# Drosophila melanogaster LD17001p (rdog)

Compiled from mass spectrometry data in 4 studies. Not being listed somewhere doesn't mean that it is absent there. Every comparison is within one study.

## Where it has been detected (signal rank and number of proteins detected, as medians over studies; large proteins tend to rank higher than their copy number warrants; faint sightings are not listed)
S2R+ cells | #2100 of 4200 (1 study)

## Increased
P. entomophila infection (6 h) vs uninfected — dissected guts of adult male Drosophila melanogaster — 1.5x (n=5)
P. entomophila infection (16 h) vs uninfected — dissected guts of adult male Drosophila melanogaster — 1.7x (n=5)
salm knockdown vs wild type — indirect flight muscles of adult Drosophila melanogaster — 2.7x (n=2)
Virilizer knockdown vs lacZ control knockdown — Drosophila S2R+ cells — 1.9x (n=4)
RpS3 heterozygous mutant vs wild type — wing imaginal discs of third-instar larvae of Drosophila melanogaster — 5.7x (n=3)